# Glycine max C6T898, Tubulin alpha chain

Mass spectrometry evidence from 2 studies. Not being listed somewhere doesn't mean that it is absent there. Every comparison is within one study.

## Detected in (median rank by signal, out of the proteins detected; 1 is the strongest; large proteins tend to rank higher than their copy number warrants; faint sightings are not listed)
root: rank 26 of 5500 (1 study)
radicle: rank 37 of 3100 (1 study)

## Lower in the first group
radicles of germinating soybean seeds | 50 mM CaCl2 vs water | 1.6x (n=3)